# gpmI (2,3-bisphosphoglycerate-independent phosphoglycerate mutase) in Akkermansia muciniphila

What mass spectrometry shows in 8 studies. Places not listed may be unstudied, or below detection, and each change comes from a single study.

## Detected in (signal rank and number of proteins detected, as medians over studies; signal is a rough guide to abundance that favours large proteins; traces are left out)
- cultured cells [rank 270 of 1400 (6 studies, 110 to 660)]
- feces (Mus musculus with Bacteroides caecimuris with Akkermansia muciniphila) [rank 480 of 3900 (1 study)]

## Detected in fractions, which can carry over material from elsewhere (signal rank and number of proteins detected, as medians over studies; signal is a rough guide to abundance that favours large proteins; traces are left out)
- cultured cells, EV-free supernatant [rank 52 of 1000 (1 study)]

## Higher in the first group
- added Akkermansia muciniphila vs Bacteroides caecimuris alone, in Hsp60-deleted mice, in feces of gnotobiotic mice colonized with Bacteroides caecimuris: quantified only in Hsp60 deletion, +Akkermansia (n=6)

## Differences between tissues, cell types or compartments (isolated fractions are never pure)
- extracellular vesicles vs EV-free supernatant, in secreted fractions of Akkermansia muciniphila culture medium: 280-fold lower (n=3)